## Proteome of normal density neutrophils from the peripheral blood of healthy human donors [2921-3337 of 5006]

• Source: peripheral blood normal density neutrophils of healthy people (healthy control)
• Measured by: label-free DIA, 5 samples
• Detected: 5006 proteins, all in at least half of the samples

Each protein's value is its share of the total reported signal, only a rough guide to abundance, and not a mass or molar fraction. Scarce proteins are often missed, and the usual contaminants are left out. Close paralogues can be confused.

| Rank | Gene name | Share (ppm) | Found in |
| --- | --- | --- | --- |
| 2921 | CYBRD1 | 11 | 5/5 |
| 2922 | CGAS | 11 | 5/5 |
| 2923 | RAD23A | 11 | 5/5 |
| 2924 | MCTP2 | 11 | 5/5 |
| 2925 | BRD3 | 11 | 5/5 |
| 2926 | TMEM179B | 11 | 5/5 |
| 2927 | KIAA0930 | 11 | 5/5 |
| 2928 | ATP13A2 | 11 | 5/5 |
| 2929 | JMJD6 | 11 | 5/5 |
| 2930 | TLR1 | 11 | 5/5 |
| 2931 | APP | 11 | 5/5 |
| 2932 | CEACAM3 | 11 | 5/5 |
| 2933 | UNC119B | 11 | 5/5 |
| 2934 | RNASEH2C | 11 | 5/5 |
| 2935 | SELENOF | 11 | 5/5 |
| 2936 | DBI | 11 | 5/5 |
| 2937 | PTPRA | 11 | 5/5 |
| 2938 | SF3A2 | 11 | 5/5 |
| 2939 | NAT1 | 11 | 5/5 |
| 2940 | MYD88 | 11 | 5/5 |
| 2941 | TRIM4 | 11 | 5/5 |
| 2942 | RBM17 | 11 | 5/5 |
| 2943 | INHBA | 11 | 5/5 |
| 2944 | TREM1 | 11 | 5/5 |
| 2945 | SRRM1 | 11 | 5/5 |
| 2946 | SH2D3C | 11 | 5/5 |
| 2947 | HECTD1 | 11 | 5/5 |
| 2948 | TNPO2 | 11 | 5/5 |
| 2949 | ISG20 | 11 | 5/5 |
| 2950 | SRBD1 | 11 | 5/5 |
| 2951 | EIF3F | 11 | 5/5 |
| 2952 | CLPTM1 | 11 | 5/5 |
| 2953 | NUDT19 | 11 | 5/5 |
| 2954 | LANCL2 | 11 | 5/5 |
| 2955 | CASP6 | 11 | 5/5 |
| 2956 | STRN4 | 11 | 5/5 |
| 2957 | HDHD5 | 11 | 5/5 |
| 2958 | TRAPPC2L | 11 | 5/5 |
| 2959 | PSEN1 | 11 | 5/5 |
| 2960 | ZNF787 | 11 | 5/5 |
| 2961 | PIK3CB | 11 | 5/5 |
| 2962 | CBR4 | 11 | 5/5 |
| 2963 | WBP11 | 11 | 5/5 |
| 2964 | B3GNT8 | 11 | 5/5 |
| 2965 | AFG2B | 11 | 5/5 |
| 2966 | NCOA5 | 11 | 5/5 |
| 2967 | SHPK | 11 | 5/5 |
| 2968 | RBKS | 11 | 5/5 |
| 2969 | BCR | 11 | 5/5 |
| 2970 | REPS1 | 11 | 5/5 |
| 2971 | RAB33A | 11 | 5/5 |
| 2972 | PPP4R3A | 11 | 5/5 |
| 2973 | MSRB1 | 11 | 5/5 |
| 2974 | BCAT2 | 11 | 5/5 |
| 2975 | NUBP1 | 11 | 5/5 |
| 2976 | IGF1R | 11 | 5/5 |
| 2977 | NABP1 | 11 | 5/5 |
| 2978 | LYPLAL1 | 11 | 5/5 |
| 2979 | IL1RAP | 11 | 5/5 |
| 2980 | PIGK | 11 | 5/5 |
| 2981 | ARIH1 | 11 | 5/5 |
| 2982 | PPIF | 11 | 5/5 |
| 2983 | PIKFYVE | 11 | 5/5 |
| 2984 | AACS | 11 | 5/5 |
| 2985 | PIGU | 11 | 5/5 |
| 2986 | TOR1B | 11 | 5/5 |
| 2987 | UBE4A | 11 | 5/5 |
| 2988 | ACACA | 11 | 5/5 |
| 2989 | PPP3CB | 11 | 5/5 |
| 2990 | MORC3 | 11 | 5/5 |
| 2991 | ADAM19 | 11 | 5/5 |
| 2992 | DNPH1 | 11 | 5/5 |
| 2993 | CCDC91 | 11 | 5/5 |
| 2994 | UNC93B1 | 11 | 5/5 |
| 2995 | NUP37 | 11 | 5/5 |
| 2996 | CALCOCO2 | 11 | 5/5 |
| 2997 | SNW1 | 11 | 5/5 |
| 2998 | PAF1 | 11 | 5/5 |
| 2999 | XRCC1 | 10 | 5/5 |
| 3000 | ZFR | 10 | 5/5 |
| 3001 | PRIM2 | 10 | 5/5 |
| 3002 | SNX15 | 10 | 5/5 |
| 3003 | CEP170 | 10 | 5/5 |
| 3004 | SLTM | 10 | 5/5 |
| 3005 | CHMP1A | 10 | 5/5 |
| 3006 | IKZF1 | 10 | 5/5 |
| 3007 | EMC3 | 10 | 5/5 |
| 3008 | HIBCH | 10 | 5/5 |
| 3009 | MGAT5 | 10 | 5/5 |
| 3010 | LIPE | 10 | 5/5 |
| 3011 | HDAC2 | 10 | 5/5 |
| 3012 | P2RY13 | 10 | 5/5 |
| 3013 | CLEC16A | 10 | 5/5 |
| 3014 | MVK | 10 | 5/5 |
| 3015 | TRPV2 | 10 | 5/5 |
| 3016 | MSH2 | 10 | 5/5 |
| 3017 | ABCC1 | 10 | 4/5 |
| 3018 | KDM1A | 10 | 5/5 |
| 3019 | TYK2 | 10 | 5/5 |
| 3020 | COMMD3 | 10 | 5/5 |
| 3021 | MSH6 | 10 | 5/5 |
| 3022 | WIPI2 | 10 | 5/5 |
| 3023 | CP | 10 | 5/5 |
| 3024 | DAPP1 | 10 | 5/5 |
| 3025 | SEC24A | 10 | 5/5 |
| 3026 | SLC25A6 | 10 | 5/5 |
| 3027 | GATD1 | 10 | 5/5 |
| 3028 | TFCP2 | 10 | 5/5 |
| 3029 | DBR1 | 10 | 5/5 |
| 3030 | HECA | 10 | 5/5 |
| 3031 | LZTFL1 | 10 | 5/5 |
| 3032 | EBP | 10 | 5/5 |
| 3033 | CLIC4 | 10 | 5/5 |
| 3034 | PUS1 | 10 | 5/5 |
| 3035 | SNTB1 | 10 | 5/5 |
| 3036 | HDAC3 | 10 | 5/5 |
| 3037 | GSTM2 | 10 | 5/5 |
| 3038 | PPIL4 | 10 | 5/5 |
| 3039 | ZC3H11A | 10 | 5/5 |
| 3040 | SH3BP2 | 10 | 5/5 |
| 3041 | CGGBP1 | 10 | 5/5 |
| 3042 | BTD | 10 | 5/5 |
| 3043 | DPF2 | 10 | 5/5 |
| 3044 | NELFCD | 10 | 5/5 |
| 3045 | TAOK2 | 10 | 5/5 |
| 3046 | AAMDC | 10 | 5/5 |
| 3047 | RGPD1/RGPD2 | 9.9 | 5/5 |
| 3048 | MSL1 | 9.9 | 5/5 |
| 3049 | PBDC1 | 9.9 | 5/5 |
| 3050 | TAPT1 | 9.9 | 5/5 |
| 3051 | FCHO1 | 9.9 | 5/5 |
| 3052 | COMMD9 | 9.9 | 5/5 |
| 3053 | DENND4A | 9.9 | 5/5 |
| 3054 | RIPK3 | 9.8 | 5/5 |
| 3055 | ASCC3 | 9.8 | 5/5 |
| 3056 | AGO3 | 9.8 | 5/5 |
| 3057 | FAAH | 9.8 | 5/5 |
| 3058 | MARCKSL1 | 9.8 | 5/5 |
| 3059 | ABCE1 | 9.8 | 5/5 |
| 3060 | ABCB10 | 9.8 | 5/5 |
| 3061 | POLR2E | 9.8 | 5/5 |
| 3062 | PRTFDC1 | 9.8 | 5/5 |
| 3063 | USP3 | 9.8 | 5/5 |
| 3064 | SIRT2 | 9.8 | 5/5 |
| 3065 | PDXDC1 | 9.8 | 5/5 |
| 3066 | EXOSC6 | 9.8 | 5/5 |
| 3067 | SERPINC1 | 9.8 | 5/5 |
| 3068 | MAD1L1 | 9.8 | 5/5 |
| 3069 | TATDN1 | 9.7 | 5/5 |
| 3070 | UROD | 9.7 | 5/5 |
| 3071 | ILKAP | 9.7 | 5/5 |
| 3072 | ATP5F1D | 9.7 | 5/5 |
| 3073 | YTHDF3 | 9.7 | 5/5 |
| 3074 | PPP2R5E | 9.7 | 5/5 |
| 3075 | DHX38 | 9.7 | 5/5 |
| 3076 | TAX1BP1 | 9.7 | 5/5 |
| 3077 | SEMA4D | 9.7 | 5/5 |
| 3078 | KYAT3 | 9.6 | 5/5 |
| 3079 | CC2D1B | 9.6 | 5/5 |
| 3080 | MEGF9 | 9.6 | 5/5 |
| 3081 | DUSP23 | 9.6 | 5/5 |
| 3082 | COX7A2 | 9.6 | 5/5 |
| 3083 | WTAP | 9.6 | 5/5 |
| 3084 | TSTD1 | 9.6 | 5/5 |
| 3085 | FHIP1B | 9.6 | 5/5 |
| 3086 | MAPK13 | 9.6 | 5/5 |
| 3087 | CD2AP | 9.5 | 5/5 |
| 3088 | RGS19 | 9.5 | 5/5 |
| 3089 | PNPLA2 | 9.5 | 5/5 |
| 3090 | FRG1 | 9.5 | 5/5 |
| 3091 | AKR1C1 | 9.5 | 5/5 |
| 3092 | BCAS2 | 9.5 | 5/5 |
| 3093 | MX1 | 9.5 | 5/5 |
| 3094 | FCHSD1 | 9.4 | 5/5 |
| 3095 | MIX23 | 9.4 | 5/5 |
| 3096 | INTS6 | 9.4 | 5/5 |
| 3097 | PELP1 | 9.4 | 5/5 |
| 3098 | TMEM120A | 9.4 | 5/5 |
| 3099 | INTS10 | 9.4 | 5/5 |
| 3100 | SEMA4B | 9.4 | 5/5 |
| 3101 | FHOD1 | 9.4 | 5/5 |
| 3102 | FDXR | 9.4 | 5/5 |
| 3103 | NDUFB4 | 9.4 | 5/5 |
| 3104 | CFAP20 | 9.4 | 5/5 |
| 3105 | IGSF6 | 9.4 | 5/5 |
| 3106 | TLR6 | 9.4 | 5/5 |
| 3107 | MBD2 | 9.4 | 5/5 |
| 3108 | LARP1 | 9.3 | 5/5 |
| 3109 | ANKRD22 | 9.3 | 5/5 |
| 3110 | ZFYVE26 | 9.3 | 5/5 |
| 3111 | CEP250 | 9.3 | 5/5 |
| 3112 | STX5 | 9.3 | 5/5 |
| 3113 | SMC2 | 9.3 | 5/5 |
| 3114 | SGPL1 | 9.3 | 5/5 |
| 3115 | SPG11 | 9.3 | 5/5 |
| 3116 | CLEC4E | 9.3 | 5/5 |
| 3117 | NUDT18 | 9.3 | 5/5 |
| 3118 | MPEG1 | 9.3 | 5/5 |
| 3119 | TMEM214 | 9.3 | 5/5 |
| 3120 | RHOF | 9.3 | 5/5 |
| 3121 | STX12 | 9.3 | 5/5 |
| 3122 | CNBP | 9.3 | 5/5 |
| 3123 | FIBP | 9.3 | 5/5 |
| 3124 | WASHC3 | 9.3 | 5/5 |
| 3125 | CNOT3 | 9.2 | 5/5 |
| 3126 | CRBN | 9.2 | 5/5 |
| 3127 | NDE1 | 9.2 | 5/5 |
| 3128 | ARL1 | 9.2 | 5/5 |
| 3129 | CEACAM4 | 9.2 | 5/5 |
| 3130 | DGAT1 | 9.2 | 5/5 |
| 3131 | DPP8 | 9.1 | 5/5 |
| 3132 | PLOD1 | 9.1 | 5/5 |
| 3133 | NCOR1 | 9.1 | 5/5 |
| 3134 | SRM | 9.1 | 5/5 |
| 3135 | CSNK1G2 | 9.1 | 5/5 |
| 3136 | MIEN1 | 9 | 5/5 |
| 3137 | EIF2B3 | 9 | 5/5 |
| 3138 | WDR18 | 9 | 5/5 |
| 3139 | PDE6D | 9 | 5/5 |
| 3140 | OGT | 9 | 5/5 |
| 3141 | TRIM56 | 9 | 5/5 |
| 3142 | NIPSNAP1 | 9 | 5/5 |
| 3143 | UBE2H | 9 | 5/5 |
| 3144 | CST7 | 9 | 5/5 |
| 3145 | CPS1 | 9 | 4/5 |
| 3146 | DNMBP | 8.9 | 5/5 |
| 3147 | ATP6AP2 | 8.9 | 5/5 |
| 3148 | AAAS | 8.9 | 5/5 |
| 3149 | SERINC1 | 8.9 | 5/5 |
| 3150 | ACTN2 | 8.9 | 5/5 |
| 3151 | VPS45 | 8.9 | 5/5 |
| 3152 | CENPC | 8.8 | 5/5 |
| 3153 | WDR81 | 8.8 | 5/5 |
| 3154 | ABCB7 | 8.8 | 5/5 |
| 3155 | MCCC2 | 8.8 | 5/5 |
| 3156 | RGS18 | 8.8 | 5/5 |
| 3157 | SBDS | 8.8 | 5/5 |
| 3158 | PTPN22 | 8.8 | 5/5 |
| 3159 | TPK1 | 8.8 | 5/5 |
| 3160 | MPC2 | 8.8 | 5/5 |
| 3161 | RAPGEF2 | 8.8 | 5/5 |
| 3162 | HSP90AB4P | 8.7 | 5/5 |
| 3163 | DPY19L1 | 8.7 | 5/5 |
| 3164 | AKTIP | 8.7 | 5/5 |
| 3165 | PPP1R10 | 8.7 | 5/5 |
| 3166 | AKAP8L | 8.7 | 5/5 |
| 3167 | SON | 8.7 | 5/5 |
| 3168 | DIDO1 | 8.7 | 5/5 |
| 3169 | SMG1 | 8.7 | 5/5 |
| 3170 | MAP3K4 | 8.7 | 5/5 |
| 3171 | CDC40 | 8.7 | 5/5 |
| 3172 | TRA2A | 8.7 | 5/5 |
| 3173 | LPIN2 | 8.7 | 5/5 |
| 3174 | APOL2 | 8.7 | 5/5 |
| 3175 | BCAS3 | 8.7 | 5/5 |
| 3176 | EXOSC9 | 8.6 | 5/5 |
| 3177 | CLU | 8.6 | 5/5 |
| 3178 | TUBB6 | 8.6 | 5/5 |
| 3179 | YLPM1 | 8.6 | 5/5 |
| 3180 | SUMF2 | 8.6 | 5/5 |
| 3181 | PARP12 | 8.6 | 5/5 |
| 3182 | UBQLN1 | 8.6 | 5/5 |
| 3183 | STARD3 | 8.6 | 5/5 |
| 3184 | TBCE | 8.6 | 5/5 |
| 3185 | PGM3 | 8.6 | 5/5 |
| 3186 | FERRY3 | 8.6 | 5/5 |
| 3187 | GRAMD1A | 8.6 | 5/5 |
| 3188 | RBM3 | 8.6 | 5/5 |
| 3189 | MAN2B2 | 8.5 | 5/5 |
| 3190 | UBAC1 | 8.5 | 5/5 |
| 3191 | DPY19L3 | 8.5 | 5/5 |
| 3192 | DYNLRB1 | 8.5 | 5/5 |
| 3193 | MTM1 | 8.5 | 5/5 |
| 3194 | RPS27 | 8.5 | 5/5 |
| 3195 | ADO | 8.5 | 5/5 |
| 3196 | ATOX1 | 8.5 | 5/5 |
| 3197 | RBMS1 | 8.5 | 5/5 |
| 3198 | VTN | 8.5 | 5/5 |
| 3199 | EPN1 | 8.5 | 5/5 |
| 3200 | UBL3 | 8.5 | 5/5 |
| 3201 | GET4 | 8.5 | 5/5 |
| 3202 | SCYL1 | 8.4 | 5/5 |
| 3203 | CEPT1 | 8.4 | 5/5 |
| 3204 | STARD3NL | 8.4 | 5/5 |
| 3205 | STAT2 | 8.4 | 5/5 |
| 3206 | BLOC1S4 | 8.4 | 5/5 |
| 3207 | BCL10 | 8.4 | 5/5 |
| 3208 | FBXW2 | 8.4 | 5/5 |
| 3209 | BOD1L1 | 8.4 | 5/5 |
| 3210 | IDH3A | 8.4 | 5/5 |
| 3211 | NSDHL | 8.4 | 5/5 |
| 3212 | TERF2 | 8.3 | 5/5 |
| 3213 | DHX36 | 8.3 | 5/5 |
| 3214 | TMEM160 | 8.3 | 5/5 |
| 3215 | TNFSF14 | 8.3 | 5/5 |
| 3216 | NLN | 8.3 | 5/5 |
| 3217 | SNAP29 | 8.3 | 5/5 |
| 3218 | SNTB2 | 8.3 | 5/5 |
| 3219 | CCNY | 8.2 | 5/5 |
| 3220 | PPP1R2 | 8.2 | 5/5 |
| 3221 | RNASEH2A | 8.2 | 5/5 |
| 3222 | ZNF638 | 8.2 | 5/5 |
| 3223 | GALNT3 | 8.2 | 5/5 |
| 3224 | TBC1D13 | 8.2 | 5/5 |
| 3225 | SCAMP1 | 8.2 | 5/5 |
| 3226 | LGALSL | 8.2 | 5/5 |
| 3227 | SRSF5 | 8.2 | 5/5 |
| 3228 | PRMT2 | 8.2 | 5/5 |
| 3229 | DEGS1 | 8.2 | 5/5 |
| 3230 | MSRB3 | 8.2 | 5/5 |
| 3231 | FSCN1 | 8.2 | 5/5 |
| 3232 | RPL37A | 8.2 | 5/5 |
| 3233 | RBM22 | 8.2 | 5/5 |
| 3234 | ABHD12 | 8.2 | 5/5 |
| 3235 | CHERP | 8.1 | 5/5 |
| 3236 | ODF2 | 8.1 | 5/5 |
| 3237 | RGS2 | 8.1 | 5/5 |
| 3238 | GTF2B | 8.1 | 5/5 |
| 3239 | MAP3K7 | 8.1 | 5/5 |
| 3240 | DHRS7B | 8.1 | 5/5 |
| 3241 | CHMP5 | 8.1 | 5/5 |
| 3242 | PIP4P1 | 8.1 | 5/5 |
| 3243 | HPX | 8 | 5/5 |
| 3244 | RRM2B | 8 | 5/5 |
| 3245 | ZMYND8 | 8 | 5/5 |
| 3246 | CEP135 | 8 | 5/5 |
| 3247 | ZC3H18 | 8 | 5/5 |
| 3248 | PPP2R5D | 8 | 5/5 |
| 3249 | MON1B | 8 | 5/5 |
| 3250 | NFYC | 8 | 5/5 |
| 3251 | PPT1 | 8 | 5/5 |
| 3252 | ZNFX1 | 8 | 5/5 |
| 3253 | TMEM104 | 8 | 4/5 |
| 3254 | PRF1 | 7.9 | 3/5 |
| 3255 | ASNS | 7.9 | 5/5 |
| 3256 | MON2 | 7.9 | 5/5 |
| 3257 | RBM47 | 7.9 | 5/5 |
| 3258 | KDM2A | 7.9 | 5/5 |
| 3259 | RDH11 | 7.9 | 5/5 |
| 3260 | ZDHHC18 | 7.9 | 5/5 |
| 3261 | SLC4A2 | 7.9 | 5/5 |
| 3262 | SELENOO | 7.8 | 5/5 |
| 3263 | GCC1 | 7.8 | 5/5 |
| 3264 | UGDH | 7.8 | 5/5 |
| 3265 | PLD3 | 7.8 | 5/5 |
| 3266 | ANKZF1 | 7.8 | 5/5 |
| 3267 | ABHD17B | 7.8 | 5/5 |
| 3268 | P4HA1 | 7.8 | 5/5 |
| 3269 | ATXN2L | 7.8 | 5/5 |
| 3270 | SNRPC | 7.8 | 5/5 |
| 3271 | TRIM38 | 7.8 | 5/5 |
| 3272 | DDX60L | 7.7 | 4/5 |
| 3273 | FNDC3A | 7.7 | 5/5 |
| 3274 | GORASP2 | 7.7 | 5/5 |
| 3275 | HAAO | 7.7 | 5/5 |
| 3276 | SUDS3 | 7.7 | 5/5 |
| 3277 | BORCS5 | 7.7 | 5/5 |
| 3278 | RSL1D1 | 7.7 | 5/5 |
| 3279 | NTPCR | 7.7 | 5/5 |
| 3280 | H3-3A | 7.7 | 5/5 |
| 3281 | IMPACT | 7.7 | 5/5 |
| 3282 | PRG3 | 7.7 | 4/5 |
| 3283 | PURB | 7.7 | 5/5 |
| 3284 | NDUFS8 | 7.7 | 5/5 |
| 3285 | FKBP9 | 7.7 | 5/5 |
| 3286 | PLCB3 | 7.6 | 5/5 |
| 3287 | MVB12A | 7.6 | 5/5 |
| 3288 | MIER1 | 7.6 | 5/5 |
| 3289 | ATG16L1 | 7.6 | 5/5 |
| 3290 | FIG4 | 7.6 | 5/5 |
| 3291 | CEP97 | 7.6 | 5/5 |
| 3292 | RDH14 | 7.6 | 5/5 |
| 3293 | BRAF | 7.6 | 5/5 |
| 3294 | IL18R1 | 7.6 | 5/5 |
| 3295 | RPS6KB1 | 7.6 | 5/5 |
| 3296 | FGG | 7.6 | 5/5 |
| 3297 | SEPHS2 | 7.5 | 5/5 |
| 3298 | DNAJB6 | 7.5 | 5/5 |
| 3299 | KCNJ15 | 7.5 | 5/5 |
| 3300 | HAL | 7.5 | 5/5 |
| 3301 | NUP58 | 7.5 | 5/5 |
| 3302 | ZRANB2 | 7.5 | 5/5 |
| 3303 | FAM162A | 7.5 | 5/5 |
| 3304 | ALG11 | 7.5 | 5/5 |
| 3305 | CXCL2 | 7.5 | 5/5 |
| 3306 | COMMD2 | 7.5 | 5/5 |
| 3307 | SPRYD4 | 7.4 | 5/5 |
| 3308 | YIF1B | 7.4 | 5/5 |
| 3309 | PRKAB1 | 7.4 | 5/5 |
| 3310 | TAB1 | 7.4 | 5/5 |
| 3311 | GMEB1 | 7.4 | 5/5 |
| 3312 | ARHGEF11 | 7.4 | 5/5 |
| 3313 | SMAD2 | 7.4 | 5/5 |
| 3314 | ARFGAP2 | 7.4 | 5/5 |
| 3315 | BRI3 | 7.4 | 5/5 |
| 3316 | ABAT | 7.4 | 5/5 |
| 3317 | BLOC1S2 | 7.4 | 5/5 |
| 3318 | APLP2 | 7.4 | 5/5 |
| 3319 | COX5A | 7.4 | 5/5 |
| 3320 | RNMT | 7.3 | 5/5 |
| 3321 | TNFRSF1A | 7.3 | 5/5 |
| 3322 | TOR2A | 7.3 | 5/5 |
| 3323 | TBC1D22A | 7.3 | 5/5 |
| 3324 | LIMA1 | 7.3 | 5/5 |
| 3325 | AGPAT1 | 7.3 | 5/5 |
| 3326 | TRIM33 | 7.3 | 5/5 |
| 3327 | AHCYL1 | 7.3 | 5/5 |
| 3328 | DENND1A | 7.3 | 5/5 |
| 3329 | FGA | 7.3 | 5/5 |
| 3330 | WDR48 | 7.3 | 5/5 |
| 3331 | ANKS1A | 7.3 | 5/5 |
| 3332 | ACOT13 | 7.3 | 5/5 |
| 3333 | NDRG3 | 7.3 | 5/5 |
| 3334 | DMAP1 | 7.3 | 5/5 |
| 3335 | FXR1 | 7.3 | 5/5 |
| 3336 | ERGIC1 | 7.2 | 5/5 |
| 3337 | GNG5 | 7.2 | 5/5 |